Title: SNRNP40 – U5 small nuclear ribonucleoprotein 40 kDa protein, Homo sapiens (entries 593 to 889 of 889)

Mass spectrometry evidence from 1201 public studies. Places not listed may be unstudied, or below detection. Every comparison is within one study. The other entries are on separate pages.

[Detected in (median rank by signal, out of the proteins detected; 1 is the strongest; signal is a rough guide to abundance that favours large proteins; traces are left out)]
renal proximal tubular epithelial cells; no. 2500 of 7500 (1 study)
pancreatic tumor epithelium; no. 1600 of 3200 (1 study)
iPSC-derived retinal pigment epithelium; no. 2500 of 7600 (1 study)
KMS-34 cells; no. 2000 of 4700 (1 study)
pancreatic islets; no. 2000 of 4700 (3 studies, 1800 to 2600)
osteosarcoma cells; no. 2500 of 7100 (1 study)
placental villi; no. 1700 of 3200 (1 study)
intracellular in epithelial cells (Pseudomonas aeruginosa with Homo sapiens); no. 1900 of 4200 (1 study)
fibroblasts (Homo sapiens with Human betaherpesvirus 5); no. 2500 of 6900 (1 study)
olfactory neuroepithelial cells; no. 1600 of 2900 (1 study)
testis; no. 1900 of 3900 (2 studies, 1400 to 2300)
jejunal enterocytes; no. 2300 of 6200 (1 study)
subcutaneous adipose tissue; no. 1900 of 3900 (1 study)
bone marrow mesenchymal progenitor cells; no. 1800 of 3500 (1 study)
skeletal muscle myotubes; no. 1700 of 3300 (1 study)
mammary epithelial and breast cancer cell lines; no. 2000 of 4300 (1 study)
craniopharyngioma; no. 1800 of 3600 (1 study)
renal proximal tubular epithelial cells (Homo sapiens with BK polyomavirus); no. 2600 of 7500 (1 study)
kidney tubular epithelial cells; no. 2900 of 9200 (1 study)
neutrophils; no. 1600 of 2900 (3 studies, 1600 to 2200)
Panc 10.05 cells; no. 2200 of 5500 (1 study)
THP-1 macrophages (Homo sapiens with Vaccinia virus); no. 2600 of 7200 (1 study)
stem cell-derived cardiomyocyte aggregates; no. 1900 of 4000 (1 study)
MDA-MB-415 cells; no. 1900 of 4000 (1 study)
olfactory mucosa; no. 1800 of 3300 (1 study)
intestinal epithelial cell monolayers; no. 2300 of 5500 (1 study)
cardiac fibroblasts; no. 1900 of 3900 (1 study)
fibroblasts (Homo sapiens with human cytomegalovirus); no. 2500 of 6600 (1 study)
Hs 766T cells; no. 1500 of 2400 (2 studies, 1400 to 1700)
HCC1937 cells; no. 2000 of 4100 (1 study)
GP2d cells; no. 2400 of 6200 (1 study)
fibroblasts (Homo sapiens with Murine respirovirus); no. 2700 of 7300 (1 study)
pancreatic stellate cells; no. 2000 of 4200 (1 study)
HFFF-TERT fibroblasts (Homo sapiens with Human betaherpesvirus 5); no. 2600 of 7000 (2 studies, 2200 to 3000)
podocytes; no. 1700 of 2900 (1 study)
colorectal cancer organoids; no. 2500 of 6200 (3 studies, 1500 to 3200)
92-1 cells; no. 1700 of 2900 (1 study)
lung tumor; no. 2200 of 4700 (5 studies, 1200 to 2400)
HCT-15 cells; no. 2400 of 5900 (2 studies, 1500 to 3400)
UPMM2 cells; no. 1700 of 3000 (1 study)
HEK293A cells; no. 2100 of 4400 (1 study)
circulating osteoprogenitor cells; no. 1700 of 2900 (1 study)
VL-17A cells; no. 2500 of 6100 (1 study)
HFFF-TERT fibroblasts (Homo sapiens with human cytomegalovirus); no. 2700 of 7300 (1 study)
giant cell tumor of bone cells; no. 2700 of 7000 (1 study)
exocrine pancreas parenchyma; no. 2500 of 5900 (1 study)
skin fibroblasts; no. 2200 of 4400 (7 studies, 1400 to 3100)
kidney tubulointerstitium; no. 2700 of 6800 (1 study)
thoracic aorta; no. 2700 of 6800 (1 study)
ChiPS4 cells; no. 2000 of 3900 (1 study)
H226 cells; no. 1900 of 3100 (1 study)
MDA-MB-231-LM2 cells; no. 2500 of 5600 (1 study)
dental pulp stem cells; no. 2200 of 4400 (1 study)
kidney; no. 2200 of 4200 (4 studies, 1300 to 2900)
skin-derived mast cells; no. 2100 of 4100 (1 study)
iPSC-derived macrophages; no. 2300 of 4500 (4 studies, 1700 to 3200)
intrahepatic cholangiocarcinoma cell lines; no. 1800 of 2700 (1 study)
meninges; no. 1900 of 3100 (1 study)
paraganglioma; no. 2100 of 3500 (1 study)
ileum; no. 2100 of 3500 (1 study)
OE19 cells; no. 2000 of 3200 (1 study)
placenta barrier model; no. 2900 of 7000 (1 study)
skin mast cells; no. 1900 of 2900 (1 study)
HFF-1 cells (Homo sapiens with Monkeypox virus); no. 1900 of 3000 (1 study)
QH cells; no. 2100 of 3500 (1 study)
colon goblet cells; no. 2900 of 6800 (1 study)
macrophages; no. 2100 of 3600 (2 studies, 2000 to 2300)
OMM2.5 cells; no. 2100 of 3400 (1 study)
EGI-1 cells; no. 2700 of 5800 (1 study)
HMEC-1 cells; no. 2100 of 3300 (1 study)
anterior lens capsule; no. 2600 of 5500 (1 study)
skin organoid epidermis; no. 3000 of 7100 (1 study)
primary hepatocytes; no. 2700 of 5400 (2 studies, 2400 to 2900)
cartilage chondrocytes; no. 2000 of 3100 (1 study)
glioblastoma tumor; no. 2000 of 3100 (1 study)
brain; no. 2600 of 5100 (3 studies, 2000 to 3200)
jejunal mucosa; no. 2900 of 6400 (1 study)
bone marrow mesenchymal stem cells; no. 2700 of 5500 (2 studies, 2300 to 3100)
liver; no. 2600 of 4800 (16 studies, middle half 1900 to 3000)
bronchoalveolar lavage fluid; no. 2500 of 4600 (1 study)
synovial membrane; no. 3200 of 7000 (1 study)
synovial fibroblasts; no. 2900 of 6000 (1 study)
HFFF-TERT fibroblasts (Homo sapiens with Vaccinia virus); no. 3200 of 6900 (2 studies, 2600 to 3700)
HFFF-TERT fibroblasts; no. 3200 of 6900 (2 studies, 2600 to 3700)
stratum corneum; no. 2300 of 3500 (1 study)
hippocampal graft (Homo sapiens with Mus musculus); no. 3400 of 7600 (1 study)
osteoblasts; no. 3300 of 7100 (1 study)
Tig120 fibroblasts; no. 2300 of 3500 (1 study)
hepatocytes; no. 2600 of 4500 (3 studies, 1100 to 2700)
teratoma; no. 2300 of 3400 (1 study)
high-grade glioma; no. 2600 of 4600 (1 study)
mesangial cells; no. 3300 of 6800 (1 study)
nasal mucosa; no. 2500 of 4000 (1 study)
organotypic epidermis; no. 3300 of 6700 (1 study)
retinal pigment epithelium; no. 3400 of 7100 (1 study)
BeWo b30 cells; no. 2600 of 4000 (1 study)
myoblasts; no. 2400 of 3400 (1 study)
interventricular septum; no. 3000 of 5400 (1 study)
differentiated neural progenitor cells; no. 3100 of 5900 (1 study)
lung microvascular endothelial cells; no. 2800 of 4600 (1 study)
meibomian gland carcinoma cells; no. 2600 of 3800 (1 study)
liver spheroids; no. 3300 of 5900 (1 study)
kidney cortex; no. 3400 of 6200 (1 study)
kidney tubules; no. 3100 of 5000 (1 study)
heart; no. 2900 of 4200 (1 study)
right atrium; no. 3400 of 5300 (1 study)
cerebral cortex; no. 3500 of 5500 (4 studies, 2400 to 3900)
hippocampus; no. 3300 of 4800 (1 study)
patient-derived tumoroids; no. 4000 of 6600 (1 study)
pancreatic stroma; no. 3600 of 5300 (1 study)
left atrium; no. 3700 of 5300 (1 study)
myocardium; no. 3900 of 6000 (1 study)
white matter; no. 4400 of 6900 (1 study)
mammary xenograft tumor (Homo sapiens with Mus musculus); no. 4900 of 8100 (1 study)
prefrontal cortex; no. 5300 of 8500 (1 study)

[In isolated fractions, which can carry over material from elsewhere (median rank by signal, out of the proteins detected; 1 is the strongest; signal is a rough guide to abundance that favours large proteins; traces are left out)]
HEK293 cells, chromatin; no. 110 of 4500 (1 study)
HAP1 cells, nucleus; no. 130 of 2400 (1 study)
HEK293F cells, nucleus; no. 220 of 5100 (1 study)
HEK293 cells, Sarkosyl-soluble fraction; no. 210 of 3300 (1 study)
U2OS cells, chromatin; no. 240 of 3600 (2 studies, 160 to 320)
KBM-7 cells, chromatin; no. 230 of 3200 (1 study)
HEK293 cells, polysome fractions 9-10; no. 240 of 2900 (1 study)
Jurkat cells, nucleus; no. 210 of 1900 (1 study)
coronary artery endothelial cells, nucleus; no. 170 of 1200 (1 study)
HEK293T cells, microsomes; no. 440 of 6400 (1 study)
REH cells, nucleus; no. 210 of 1400 (1 study)
HEK293 cells, nucleus; no. 220 of 1200 (1 study)
HEK293 cells, nucleoplasm; no. 380 of 3700 (2 studies, 280 to 480)
HL-60 cells, nucleus; no. 240 of 1300 (1 study)
RPE1 cells, chromatin; no. 480 of 4600 (1 study)
HEK293 cells, polysome fractions 11-20; no. 350 of 2300 (1 study)
engineered vascular tissue, ECM-enriched extract (guanidine); no. 670 of 7800 (1 study)
HCT116 cells, nucleus; no. 440 of 3100 (4 studies, 190 to 700)
U2OS cells, microtubule-enriched residue; no. 440 of 2800 (1 study)
foreskin fibroblasts, nucleus; no. 560 of 4500 (1 study)
Huh7 cells, nucleus; no. 560 of 4200 (1 study)
BEAS-2B cells, nucleus; no. 510 of 3600 (1 study)
MDA-MB-231 cells, nucleus; no. 630 of 4600 (1 study)
NCI-H358 tumoroids, extracellular matrix extract; no. 480 of 2500 (1 study)
iPSC-derived cardiac fibroblast matrix, decellularized extracellular matrix; no. 740 of 5700 (1 study)
fibroblasts, nucleus (Homo sapiens with Murine respirovirus); no. 810 of 6600 (1 study)
Jurkat cells, extracellular vesicles; no. 620 of 3600 (1 study)
PC-3 cells, membranes; no. 710 of 4600 (1 study)
NGP cells, plasma membrane; no. 790 of 5500 (1 study)
A549 cells, nucleus; no. 420 of 1500 (1 study)
fibroblasts, nucleus; no. 880 of 6600 (1 study)
keratinocytes, integrin adhesion complexes; no. 430 of 1500 (1 study)
kidney organoids, extracellular matrix; no. 680 of 3500 (1 study)
rhabdomyosarcoma cells, membranes; no. 790 of 4500 (1 study)
U2OS cells, nucleus; no. 580 of 2300 (2 studies, 360 to 800)
ASC52telo cells, extracellular vesicles; no. 730 of 3700 (1 study)
cerebral cortex, microvessels; no. 940 of 6100 (1 study)
IMR-90 cells, insoluble fraction; no. 1100 of 7300 (1 study)
SU-DHL-5 cells, chromatin; no. 740 of 3400 (1 study)
BLaER1 cells, chromatin; no. 920 of 4800 (1 study)
kidney organoids, cellular fraction; no. 880 of 4100 (1 study)
NCCIT cells, membranes; no. 800 of 3400 (1 study)
virions (Zaire ebolavirus with Homo sapiens); no. 910 of 3300 (1 study)
naive pluripotent stem cells, chromatin; no. 1200 of 5600 (1 study)
Kelly cells, plasma membrane; no. 960 of 3400 (1 study)
engineered vascular tissue, soluble extract; no. 1500 of 8100 (1 study)
16HBE14o- cells, microvesicles; no. 1100 of 3800 (1 study)
HEK293T cells, extracellular vesicles; no. 1200 of 4200 (1 study)
glioblastoma cells, mitochondria-associated membranes; no. 1800 of 7500 (1 study)

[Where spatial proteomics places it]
nucleus; U2OS cells, NCI-H1568 cells, NCI-H727 cells, HEK293 cells, SGBS preadipocytes, iNeurons, CFBE41o- cells

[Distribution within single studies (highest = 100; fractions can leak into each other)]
bone cancer cell lines 100, endometrium cancer cell lines 73, esophagus cancer cell lines 68, upper aerodigestive tract cancer cell lines 67, down to thyroid cancer cells 34
Kupffer cells 100, liver sinusoidal endothelial cells 80, hepatic stellate cells 41, hepatocytes 27
KYSE-270 cells 100, SU.86.86 cells 76, TT cells 57, COR-L24 cells 48
PNT2 cells membranes 100, SK-BR-3 cells membranes 86
pancreatic cancer cell lines culture medium 100, lung cancer cell lines culture medium 76, colorectal cancer cell lines culture medium 68, cancer-associated fibroblasts culture medium 51
MIA PaCa-2 cells 100, SW1990 cells 91, HPAC cells 59, Panc 10.05 cells 54, down to AsPC-1 cells 44
RKO cells 100, K562 cells 99, Jurkat cells 98, LNCaP cells 81, down to GAMG cells 38
HepG2 cells 100, Huh-6 cells 96, Hep3B cells 94, HuH-1 cells 94, down to PH5CM-LTb1 cells 39
fractions of neural stem cells: nucleus 100, whole 34, cytosol 30
fractions of HEK293T cells: microsomes 100, whole 55, REEP5-positive ER membrane vesicles 52
fractions of HEK293T cells: microsomes 100, SEC61b-positive ER membrane vesicles 42, whole 39
fractions of MDA-MB-231 cells: small extracellular vesicles 100, large extracellular vesicles 23, blebbisomes 23, motile vesicles 11

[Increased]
extracellular vesicles released by primary human brain microvascular endothelial cells grown in culture | 50 µM morphine (24 h) vs untreated | 1.8-fold (n=3)
human HEK293T cells | MG132 vs DMSO in cysteine-free medium | 1.7-fold (n=4)
polysomes isolated from human Huh7 cells | poliovirus (3 h) vs mock | 5.1-fold (n=3)
polysomes isolated from human Huh7 cells | poliovirus (4 h) vs mock | 3.8-fold (n=3)
day-12 induced neurons derived from human H9 embryonic stem cells | FAM134A/B/C, TEX264 and CCPG1 quintuple knockout vs wild type | 1.4-fold (n=3)
day-12 induced neurons derived from human H9 embryonic stem cells | CCPG1 loss added to FAM134A/B/C and TEX264 quadruple knockout (quintuple vs quadruple knockout) | 1.4-fold (n=3)
day-12 induced neurons derived from human H9 embryonic stem cells | ATG12 knockout vs wild type | 1.4-fold (n=3)
human induced pluripotent stem cells 201B7 vs human dermal fibroblasts HDF1388 in culture | iPSC 201B7 vs parental dermal fibroblasts | 2.6-fold (n=3)
small extracellular vesicles from the supernatant of human iPSC-derived astrocytes | JC polyomavirus infection (day 28) vs mock infection | quantified only in JCPyV D28 (n=4)
human NGN3-inducible iPSC-derived neurons (NGN3m line) differentiated in culture | day 5 vs day 0 of doxycycline-induced NGN3 differentiation | 1.7-fold (n=3)
liver tissue from patients with hepatocellular carcinoma | hepatocellular carcinoma tumor vs adjacent non-tumor tissue | 2.6-fold (n=124)
human MDA-MB-231BR breast cancer cells | Plasmax vs DMEM culture medium | quantified only in Plasmax (n=3)
formalin-fixed paraffin-embedded pancreas tissue from people | acinar cell carcinoma vs normal | 2.5-fold (n=9)
formalin-fixed paraffin-embedded pancreas tissue from people | pancreatoblastoma vs normal | 3.3-fold (n=9)
formalin-fixed paraffin-embedded pancreas tissue from people | pancreatic ductal adenocarcinoma vs normal | 1.6-fold (n=9)
human SW620 colorectal cancer cells | oxaliplatin vs untreated, both with OGT knockdown | 2.3-fold (n=3)
laser-microdissected grey matter of temporal cortex from human post-mortem brain | semantic dementia vs non-demented controls | 1.7-fold (n=22)
formalin-fixed paraffin-embedded testis biopsies from men with azoospermia | hypospermatogenesis vs obstructive azoospermia with normal spermatogenesis | 1.5-fold (n=9)
formalin-fixed paraffin-embedded testis biopsies from men with azoospermia | Sertoli cell only syndrome vs obstructive azoospermia with normal spermatogenesis | 2.2-fold (n=9)
culture supernatant of human U937 cells | TNF plus Smac mimetic plus IDN-6556 (3 h) vs untreated | 2.5-fold (n=4)
culture supernatant of human U937 cells | IDN-6556 added to TNF plus Smac mimetic (3 h) | 2.9-fold (n=4)
culture supernatant of human U937 cells | TNF plus Smac mimetic plus IDN-6556 (7 h) vs untreated | 4-fold (n=4)
tissue-engineered human veins | reconditioning with whole blood vs decellularized | 1.4-fold (n=15)

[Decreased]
chromatin fraction of human BLaER1 cells | 24 h after induction vs uninduced, both DMSO vehicle | 1.7-fold (n=3)
10-week cortical organoids differentiated from human induced pluripotent stem cells vs human induced pluripotent stem cells (UCLiOO017-A-1 line) | cortical organoids (BrainPhys medium) vs undifferentiated iPSCs | 2.5-fold (n=3)
human CRL-1620 brain cancer cells | Plasmax vs DMEM culture medium | quantified only in DMEM (n=3)
normal human dermal fibroblasts cultured in vitro | conversion into adipocyte-like cells vs non-converted fibroblasts | 4.5-fold (n=6)
patient-derived GNS166 glioma stem cells cultured as adherent neural stem cell cultures | 5 µM FRB44 vs untreated | 1.5-fold (n=4)
human HCT116 colorectal cancer cells | CSC-enriched spheroids in serum-free 3D culture vs adherent parental cells in serum-containing medium | 2.9-fold (n=3)
human induced pluripotent stem cells undergoing hepatogenic differentiation | day 12 of hepatogenic differentiation vs day 0 undifferentiated | 2.2-fold (n=4)
human induced pluripotent stem cells undergoing hepatogenic differentiation | day 12 of HC3X differentiation vs day 0 undifferentiated | 2.5-fold (n=4)
human induced pluripotent stem cells undergoing hepatogenic differentiation | day 20 of HC3X differentiation vs day 0 undifferentiated | 3-fold (n=4)
human hTERT RPE-1 retinal pigment epithelial cells | ionizing radiation-induced senescence vs proliferating cells | 2.6-fold (n=4)
H9 human embryonic stem cells differentiating into induced neurons by NGN2 induction | day 1 vs day 0 of neuronal differentiation | 1.3-fold (n=2)
H9 human embryonic stem cells differentiating into induced neurons by NGN2 induction | day 2 vs day 0 of neuronal differentiation | 1.5-fold (n=2)
H9 human embryonic stem cells differentiating into induced neurons by NGN2 induction | day 8 vs day 0 of neuronal differentiation | 1.5-fold (n=2)
H9 human embryonic stem cells differentiating into induced neurons by NGN2 induction | day 10 vs day 0 of neuronal differentiation | 1.4-fold (n=2)
human iPSC-derived NGN2-induced glial-free excitatory neurons (igNeurons) differentiated from iPSCs | 9 days of differentiation vs undifferentiated iPSCs | 2.1-fold (n=3)
human iPSC-derived NGN2-induced glial-free excitatory neurons (igNeurons) differentiated from iPSCs | day 40 neurons vs undifferentiated iPSCs | 4.2-fold (n=3)
human iPSC-derived cells carrying doxycycline-inducible NGN2, cultured feeder-free | day 7 of neuronal induction vs undifferentiated iPSCs | 1.9-fold (n=3)
human iPSC-derived cells carrying doxycycline-inducible NGN2, cultured feeder-free | day 14 of neuronal induction vs undifferentiated iPSCs | 2.1-fold (n=3)
human iPSC-derived cardiomyocytes | day 60 vs day 5 of maturation, wild type | 5-fold (n=3)
human iPSC-derived cardiomyocytes | day 60 vs day 5 of maturation, cTnC D65A mutant | 15-fold (n=3)
human iPSC-derived endothelial cells vs human induced pluripotent stem cells | iPSC-derived endothelial cells (day 21) vs undifferentiated iPSCs | 2.1-fold (n=3)
human KOLF2.1J iPSCs differentiated into neurons in culture | day 21 of neuronal differentiation vs undifferentiated iPSCs | 1.6-fold (n=5)
human KOLF2.1J iPSCs differentiated into neurons in culture | day 28 of neuronal differentiation vs undifferentiated iPSCs | 2-fold (n=5)
human Ff-I01 iPSCs differentiated into hepatocyte-like cells in 2D culture | day 21 of differentiation vs day 0 iPSCs | 1.8-fold (n=3)
lysosomes isolated by Lyso-IP from human K562 CRISPRi cells (total lysosomal extract) | MYLIP knockdown vs non-targeting control | 1.5-fold (n=3)
lysosomes isolated by Lyso-IP from human K562 CRISPRi cells (total lysosomal extract) | ATP6V1E1 knockdown vs non-targeting control | 2.2-fold (n=3)
human MDA-MB-231 breast cancer cells | palbociclib (7 days) vs DMSO, in serum-containing medium | 1.8-fold (n=2)
human MDA-MB-231 breast cancer cells | palbociclib (7 days) vs DMSO, serum-free medium for the last 24 h | 1.6-fold (n=3)
human MDA-MB-231 triple-negative breast cancer cells | radioresistant vs parental (radiosensitive) | 1.9-fold (n=3)
human MDA-MB-435 cells | CPYPP (10 µM, 24 h) vs untreated | 1.5-fold (n=2)
human MO3.13 oligodendroglial cell line | PMA (96 h) vs untreated | 1.6-fold (n=3)
human MO3.13 oligodendroglial cell line | PMA vs untreated | 1.6-fold (n=3)
primary human myotubes differentiated in culture from skeletal muscle myoblasts in serum-free medium | day 10 vs day 1 of differentiation, with IGF1 | 1.6-fold (n=4)
human OV231 ovarian cancer cells | wheldone (1 µM, 24 h) vs DMSO | 1.6-fold (n=3)
pancreatic cells differentiated in vitro from human embryonic stem cell line HUES8 | day 59 duct-like organoids vs day 13 pancreatic progenitors | 1.3-fold (n=3)
human PaTu-8902 pancreatic cancer cells | 5 uM brequinar (7 days) vs DMSO | 1.4-fold (n=3)
human RPE1 cells arrested in G1 with palbociclib | palbociclib 6 days vs 2 days | 1.3-fold (n=3)
human RPE1 cells arrested in G1 with palbociclib | palbociclib alone (enlarged) vs palbociclib plus Torin1 for 6 days | 1.4-fold (n=3)
human SKOV3-IP1 ovarian cancer cells | 500 nM decitabine vs untreated | 2.2-fold (n=3)
human WI-38 fibroblast cells | aging vs control | 2-fold

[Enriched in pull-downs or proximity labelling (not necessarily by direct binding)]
immunoprecipitates from human chronic lymphocytic leukemia cells vs immunoprecipitates from human B-cell lysates | TCL1A antibody pull-down vs IgG isotype control | quantified only in CLL TCL1A IP (n=3)
immunoprecipitates from cultured human cells carrying a control Renilla sgRNA | DHX15 pull-down vs control IgG | 20-fold (n=3)
anti-FLAG pull-downs from human DU145 cells | SpCas9-Flag pull-down vs negative control pull-down | 2-fold (n=3)
BioID streptavidin pull-downs of BirA*-ARGLU1 from human Flp-In T-REx 293 cells vs streptavidin pull-downs of BirA* control from human Flp-In T-REx 293 cells | BirA*-ARGLU1 pull-down vs BirA* alone, both vehicle-treated | 74-fold (n=2)
streptavidin pull-downs of biotinylated nuclear proteins from human HCT116 cells | RBM42-APEX2 pull-down vs parental control without APEX2, untreated | quantified only in RBM42-APEX2 untreated (n=3)
APEX proximity-labelling streptavidin pull-downs from human HEK293 cells expressing mu-opioid receptor | EYA4-APEX vs cytosolic APEX | 5.9-fold (n=3)
streptavidin pull-downs of biotinylated proteins from human HEK293 Flp-In T-REx cells expressing Myc-UltraID constructs | full-length RNPS1-UltraID vs NLS-UltraID control | 7.8-fold (n=4)
human HEK293T cells, nucleus proximity-labeling samples | BmTyr with Cu labeling vs untransfected | quantified only in BmTyr Cu (n=3)
Virotrap anti-FLAG pull-downs of particles from human HEK293T cells | NTR proteoform bait vs eDHFR control bait | 6.8-fold (n=3)
anti-GFP pull-downs from human HEK293T cells expressing EGFP-RBM10 vs anti-GFP pull-downs from human HEK293T cells expressing EGFP | EGFP-RBM10 pull-down vs EGFP alone, both untreated | quantified only in RBM10 untreated (n=3)
anti-GFP pull-downs from human HEK293T cells | GFP-PP1-NIPP1 pull-down vs GFP alone | quantified only in GFP-PP1-NIPP1 (n=3)
anti-FLAG pull-downs from human HEK293T cells expressing dCas9 and a CXCR4-targeting gRNA | MCP-E1A-HSF1-MLLx3 pull-down vs unfused MCP pull-down | 2.1-fold (n=4)
streptavidin bead pull-downs from lysate of human INA-6 myeloma cells | probe BG135 pull-down vs control beads | 3.2-fold (n=3)
anti-Flag BAR pull-downs from human MCF7-Tet-Off cells with inducible ERα-Flag | ERα-Flag BAR without doxycycline vs with doxycycline (ERα-Flag silenced) | 4.9-fold (n=3)
RIME pull-downs from human MCF-7 cells | ERα pull-down vs IgG, both DMSO-treated | quantified only in ER DMSO (n=4)
anti-GFP pull-downs from human MDA-MB-231 cells expressing SRSF7-GFP vs anti-GFP pull-downs from human MDA-MB-231 cells expressing GFP | SRSF7-GFP pull-down vs GFP alone, both with DMSO-free untreated cells | 4.1-fold (n=4)
anti-EVI1 immunoprecipitates from nuclear lysates of human MUTZ3 cells vs IgG control immunoprecipitates from nuclear lysates of human MUTZ3 cells | EVI1 IP vs IgG IP, in 4x PLASS control cells | quantified only in EVI1 IP PLASS (n=3)
UV-crosslinked human neural progenitor cells (iPSC-derived) in probe pull-downs | circPDE4B probe pull-down vs scrambled probe pull-down | 2.3-fold (n=5)
RIME pull-downs from human OCI-Ly7 lymphoma cells | anti-PCGF6 pull-down vs rabbit IgG, DMSO-treated cells | 2-fold (n=4)
KMT2A-rearranged B-cell precursor acute lymphoblastic leukemia patient-derived xenograft cells isolated from spleens of NSG mice | surface biotinylation pull-down vs non-biotinylated control | quantified only in Biotinylated (n=11)
anti-EdU/streptavidin pull-downs of repaired chromatin from hTert-immortalised human skin fibroblasts | UVC-irradiated EdU-labelled vs UVC-irradiated unlabelled | 2.2-fold (n=3)
pull-downs from nuclear and chromatin lysates of human THP-1 cells | CDK11 pull-down vs rabbit IgG, OTS964-treated cells | quantified only in CDK11 OTS964 (n=3)
anti-HA pull-downs of the chromatin fraction from human U2OS SPT6-AID cells | HA-RPB3 pull-down vs untagged control pull-down | 2.4-fold (n=3)
immunoprecipitates from human U2OS cells | MCL1 pull-down vs control IgG, in control siRNA cells | 3-fold (n=3)
immunoprecipitates from human U2OS cells | MCL1 pull-down vs control IgG, in HUWE1 siRNA cells | 4-fold (n=3)

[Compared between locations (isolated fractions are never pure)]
Homo sapiens | embryonal carcinoma cells vs foreskin fibroblasts | 1.9-fold higher (n=3)
Homo sapiens A549 cells | late vs early endosomes, infected without amphotericin B | 1.6-fold lower (n=3)
Homo sapiens | primary adipocytes vs stromal vascular fraction | 2.1-fold lower (n=7)
Homo sapiens | cancer-associated fibroblasts vs cancer cell lines | 1.9-fold lower (n=3)
Homo sapiens CD4+ T cells | nucleus vs cytosol, resting cells | 5.1-fold higher (n=3)
cortical brain tissue of healthy adult humans | isolated cerebral vessels vs bulk cortical tissue | 7.7-fold higher (n=4)
Homo sapiens cultured cells | nucleus vs cytoplasm in mock-infected cells | 41-fold higher (n=4)
conditioned medium of human DiFi colorectal cancer cells | supermeres vs extracellular vesicle pellet, 2D culture | quantified only in EV pellet 2D (n=3)
Homo sapiens | embryonic stem cells vs foreskin fibroblasts | 1.8-fold higher (n=3)
Homo sapiens | fibroblasts vs iPSCs | 1.5-fold lower (n=3)
Homo sapiens foreskin fibroblasts | nuclear vs cytoplasmic fraction, mock-infected | 26-fold higher (n=3)
Homo sapiens HEK293F cells | nuclear fraction vs cytoplasmic fraction | 29-fold higher (n=4)
human HEK293T cells expressing cleavable epitope-tagged REEP5 | microsomes vs cell lysate | 1.7-fold higher (n=3)
human HEK293T cells expressing cleavable epitope-tagged SEC61b | microsomes vs cell lysate | 2.3-fold higher (n=3)
Homo sapiens | HUVECs vs iPSCs | 2.4-fold lower (n=3)
Homo sapiens iPSC-derived cortical neurons | neurites vs somata, wild-type ZNF804A | 2.3-fold lower (n=5)
extracellular vesicles from conditioned medium of human Jurkat cells | 30,000 g pellet vs 10,000 g pellet | 1.7-fold lower (n=3)
extracellular vesicles from conditioned medium of human Jurkat cells | 100,000 g pellet vs 10,000 g pellet | 1.7-fold lower (n=3)
sorted cells of the IDH1-mutant astrocytoma-derived line LGG275 after growth factor withdrawal | CD44-negative GLAST-negative oligodendrocyte-like cells vs CD44-positive GLAST-positive astrocyte-like cells | 1.5-fold higher (n=3)
Homo sapiens | liver sinusoidal endothelial cells vs hepatocytes | 2.9-fold higher (n=3)
Homo sapiens | low-density vs normal-density neutrophils, both from G-CSF-treated donors | 3.4-fold higher (n=6)
extracellular vesicles from human MDA-MB-231 breast cancer cells | MoVes vs small EVs | 9-fold lower (n=3)
human neural stem cells | nucleus vs whole cell input | 2.9-fold higher (n=4)
human neural stem cells | nucleus vs cytosol | 3.3-fold higher (n=4)
Homo sapiens | stroma vs tumor epithelium | 1.8-fold lower (n=15)
Homo sapiens | PC3 vs 22RV1 cells, both vehicle controls in full medium | 2.1-fold higher (n=2)
Homo sapiens | SCC-25 cells vs HSC-6 cells | 2.4-fold lower (n=3)

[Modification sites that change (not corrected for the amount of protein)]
K177 acetylation (Q96DI7): human HAP1 cells | HDAC3 knockout with catalytically inactive HDAC3 vs wild type | 1.8-fold higher (n=3)
K18 acetylation (Q96DI7): human HAP1 cells | MS-275 (3 µM, 24 h) vs untreated | 1.3-fold lower (n=3)
K299 acetylation (Q96DI7): human HAP1 cells | HDAC3 knockout with catalytically inactive HDAC3 vs wild type | 1.7-fold higher (n=3)
T40 phosphorylation (Q96DI7): human DLD-1 cells | 10% serum (10 min) vs untreated | 2.7-fold higher (n=4)
T40 phosphorylation (Q96DI7): human ML-1 cells | 10% serum (10 min) vs untreated | 3.1-fold higher (n=4)